## Mesocricetus auratus Acad9 (Acyl-CoA dehydrogenase family member 9 mitochondrial)

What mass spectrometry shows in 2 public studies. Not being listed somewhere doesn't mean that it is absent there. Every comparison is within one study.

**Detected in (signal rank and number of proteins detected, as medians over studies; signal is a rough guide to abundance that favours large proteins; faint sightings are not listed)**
- BHK-21 cells: rank 160 of 7000 (1 study)
- inferior colliculus: rank 430 of 5000 (1 study)

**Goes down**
- hamster BHK-21 fibroblast cells | 4 °C cold exposure vs 37 °C | 1.4x (n=4)